## Proteins co-purifying with FLAG-tagged SH3BGRL from human HCT116 colorectal cancer cells

FLAG-tagged SH3BGRL (SH3 domain-binding glutamic acid-rich-like protein) was expressed in HCT116 colorectal cancer cells and pulled down with anti-FLAG beads. It was compared with anti-FLAG pull-downs from empty-vector cells. HCT116 carries the oncogenic KRAS G13D mutation at levels that transform the cells.

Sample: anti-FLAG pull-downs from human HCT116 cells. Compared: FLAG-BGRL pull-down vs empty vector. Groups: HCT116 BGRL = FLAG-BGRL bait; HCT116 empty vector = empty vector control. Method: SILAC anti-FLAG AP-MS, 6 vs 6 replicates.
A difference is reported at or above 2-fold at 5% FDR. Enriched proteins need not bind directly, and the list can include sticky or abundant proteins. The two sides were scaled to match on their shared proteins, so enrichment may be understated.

Of 1042 proteins compared, 32 were enriched.

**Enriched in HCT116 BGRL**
SH3BGRL, Adapter SH3BGRL; 14x, 6/6 agree, q=2e-06
CORO1C, Coronin-1C; 4.1x, 6/6 agree, q=4e-07
ADD1, Alpha-adducin; 3.7x, 3/3 agree, q=0.008
TMOD2, Tropomodulin-2; 3.7x, 4/4 agree, q=0.0003
CORO1B, Coronin-1B; 3.4x, 6/6 agree, q=2e-06
CAPZA1, F-actin-capping protein subunit alpha-1; 3.1x, 6/6 agree, q=2e-06
CAPZB, F-actin-capping protein subunit beta; 3x, 6/6 agree, q=2e-05
MYO1D, Unconventional myosin-Id; 3x, 4/4 agree, q=0.0003
TMOD3, Tropomodulin-3; 2.8x, 6/6 agree, q=5e-06
CAPZA2, F-actin-capping protein subunit alpha-2; 2.7x, 6/6 agree, q=4e-05
LIMA1, LIM domain and actin-binding protein 1; 2.5x, 6/6 agree, q=5e-05
WDR1, WD repeat-containing protein 1; 2.5x, 6/6 agree, q=5e-05
ACTR3, Actin-related protein 3; 2.5x, 6/6 agree, q=0.002
BAG2, BAG family molecular chaperone regulator 2; 2.4x, 3/3 agree, q=0.005
SH3KBP1, SH3 domain-containing kinase-binding protein 1; 2.4x, 5/5 agree, q=0.02
ARPC3, Actin-related protein 2/3 complex subunit 3; 2.3x, 6/6 agree, q=8e-05
GSN, Gelsolin; 2.3x, 6/6 agree, q=0.004
MYO1C, Unconventional myosin-Ic; 2.3x, 6/6 agree, q=0.0008
TWF1, Twinfilin-1; 2.2x, 6/6 agree, q=0.002
ARPC5L, Actin-related protein 2/3 complex subunit 5-like protein; 2.2x, 6/6 agree, q=0.0008
ACTB, Actin, cytoplasmic 1; 2.2x, 6/6 agree, q=3e-05
TWF2, Twinfilin-2; 2.2x, 3/3 agree, q=0.008
ARPC2, Actin-related protein 2/3 complex subunit 2; 2.2x, 5/5 agree, q=0.001
ARPC5, Actin-related protein 2/3 complex subunit 5; 2.1x, 6/6 agree, q=0.0003
ACTR2, Actin-related protein 2; 2.1x, 6/6 agree, q=0.03
ARPC1B, Actin-related protein 2/3 complex subunit 1B; 2.1x, 6/6 agree, q=8e-05
ARPC4, Actin-related protein 2/3 complex subunit 4; 2.1x, 6/6 agree, q=0.007
CORO2A, Coronin-2A; 2.1x, 3/3 agree, q=0.008
MYO1B, Unconventional myosin-Ib; 2.1x, 5/6 agree, q=0.03
SVIL, Supervillin; 2.1x, 5/5 agree, q=0.003
MYO6, Unconventional myosin-VI; 2.1x, 3/3 agree, q=0.01
APC2, Adenomatous polyposis coli protein 2; 2x, 4/5 agree, q=0.04

Most partners form an actin-regulatory set. It includes capping protein subunits, all Arp2/3 complex subunits, coronins 1B, 1C and 2A, tropomodulins 2 and 3, twinfilins 1 and 2, and class I myosins. Enrichment is moderate, mostly two- to four-fold over the empty-vector background, apart from the bait itself.